## Replicative DNA helicase DnaB (dnaB) in Escherichia coli

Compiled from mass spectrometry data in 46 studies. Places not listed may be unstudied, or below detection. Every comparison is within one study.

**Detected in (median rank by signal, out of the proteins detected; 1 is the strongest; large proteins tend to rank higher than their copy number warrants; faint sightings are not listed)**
- cultured cells (Escherichia coli with Escherichia virus T7); rank 440 of 2700 (1 study)
- cultured cells (Escherichia coli with Piromyces finnis); rank 410 of 1600 (1 study)
- cultured cells; rank 930 of 1900 (40 studies, middle half 700 to 1100)
- cultured cells (Escherichia coli with Escherichia phage hildybeyeler); rank 1400 of 2400 (1 study)
- biofilm; rank 1300 of 2100 (2 studies, 1200 to 1300)

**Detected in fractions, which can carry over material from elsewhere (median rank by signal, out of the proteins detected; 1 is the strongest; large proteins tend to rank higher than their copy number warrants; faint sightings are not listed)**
- cultured cells, membrane vesicles; rank 200 of 1500 (1 study)
- cultured cells, membrane vesicles, gradient fraction 8; rank 240 of 2000 (1 study)
- cultured cells, membrane vesicles, gradient fraction 10; rank 200 of 1100 (1 study)
- cultured cells, membrane vesicles, gradient fraction 7; rank 330 of 2000 (1 study)
- cultured cells, membrane vesicles, gradient fraction 11; rank 320 of 1900 (1 study)
- cultured cells, membranes; rank 400 of 2000 (1 study)
- cultured cells, membrane vesicles, gradient fraction 6; rank 430 of 2000 (1 study)
- cultured cells, membrane vesicles, gradient fraction 5; rank 500 of 2000 (1 study)
- cultured cells, protein aggregates; rank 600 of 2400 (1 study)
- cultured cells, membrane vesicles, gradient fraction 4; rank 560 of 2000 (1 study)

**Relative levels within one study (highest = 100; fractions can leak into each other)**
- fractions of cultured cells: membrane vesicles 100, membrane vesicles, gradient fraction 8 98, membrane vesicles, gradient fraction 10 75, membrane vesicles, gradient fraction 7 71, down to membrane vesicles, gradient fraction 3 46

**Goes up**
- 90 min outgrowth vs stationary phase (0 min) [Escherichia coli K-12 cells growing in LB]: 2.7-fold (n=2)

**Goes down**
- editing-deficient IleRS vs wild-type IleRS, both with clpB deletion and valine added [Escherichia coli K-12 cells]: 2.3-fold (n=4)
- editing-deficient IleRS vs wild-type IleRS, both with clpB deletion and norvaline added [Escherichia coli K-12 cells]: 2.3-fold (n=4)
- valine added vs no addition, editing-deficient IleRS with clpB deletion [Escherichia coli K-12 cells]: 2.2-fold (n=4)
- norvaline added vs no addition, editing-deficient IleRS with clpB deletion [Escherichia coli K-12 cells]: 2.2-fold (n=4); this study has 2 more such comparisons
- sdsR deletion vs wild type [Escherichia coli K-12 MG1655 cells grown in Gutnick minimal medium and nitrogen-starved for 24 h]: 1.6-fold (n=3)

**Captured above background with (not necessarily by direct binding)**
- DXPS-ABP 1 adduct pull-down vs biotin control [pull-downs from Escherichia coli MG1655 lysate with immobilized DXPS-ABP 1 adducts]: 3.1-fold (n=3, technical repeats)